# 3-phosphoshikimate 1-carboxyvinyltransferase (F27K7.11), Arabidopsis thaliana

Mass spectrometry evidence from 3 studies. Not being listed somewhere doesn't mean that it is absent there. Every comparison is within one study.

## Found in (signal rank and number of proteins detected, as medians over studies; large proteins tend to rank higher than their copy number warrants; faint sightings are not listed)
• mature pollen [rank 1400 of 3700 (1 study)]
• whole plant [rank 5800 of 10000 (1 study)]

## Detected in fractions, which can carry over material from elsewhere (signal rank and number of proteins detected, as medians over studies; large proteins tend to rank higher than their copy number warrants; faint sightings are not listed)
• cell suspension culture, soluble fraction [rank 410 of 6000 (1 study)]